BT_0321 Cytidine/deoxycytidylate deaminase in Bacteroides thetaiotaomicron

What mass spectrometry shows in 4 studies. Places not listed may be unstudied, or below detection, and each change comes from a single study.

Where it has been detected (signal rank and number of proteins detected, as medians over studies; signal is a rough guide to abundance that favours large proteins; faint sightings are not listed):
- cultured cells [no. 660 of 1900 (4 studies, 270 to 960)]
- cultured cells (Bacteroides thetaiotaomicron with Agathobacter rectalis) [no. 840 of 2000 (1 study)]

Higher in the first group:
- whole cells of Bacteroides thetaiotaomicron VPI-5482; BT1221 (G6PDH) deletion vs wild type: 1.5× (n=6)
- whole cells of Bacteroides thetaiotaomicron VPI-5482; rokA (glucokinase) deletion vs wild type: 1.9× (n=5)